Title: HIPP1, FI23914p1 in Drosophila melanogaster [Q9VPB0]

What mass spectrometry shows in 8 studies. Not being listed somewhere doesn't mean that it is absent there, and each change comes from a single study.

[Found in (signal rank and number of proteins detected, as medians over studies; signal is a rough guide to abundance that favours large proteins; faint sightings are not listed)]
prepupa — rank 710 of 6900 (1 study)
larva — rank 780 of 5000 (1 study)
whole body — rank 2300 of 4300 (2 studies, 1000 to 3500)
head — rank 3100 of 5800 (2 studies, 2900 to 3300)

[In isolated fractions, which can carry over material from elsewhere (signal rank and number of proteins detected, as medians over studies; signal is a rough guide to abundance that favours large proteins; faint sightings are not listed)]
Kc167 cells, nucleus — rank 400 of 3600 (1 study)
embryo, nuclear matrix — rank 370 of 1300 (1 study)

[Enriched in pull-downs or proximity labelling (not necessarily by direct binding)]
cytosolic V5-TurboID vs lacZ without TurboID — NeutrAvidin pull-downs of biotinylated proteins from fat body of Drosophila melanogaster larvae 0 h after wing imaginal disc ablation — 39-fold (n=3)
hangover-FLAG anti-FLAG IP vs untagged control anti-FLAG IP — nuclear extracts of Drosophila S2 cells — 6.9-fold (n=3)
hangover-GFP anti-GFP IP vs untagged control anti-GFP IP — nuclear extracts of Drosophila S2 cells — 8.7-fold (n=3)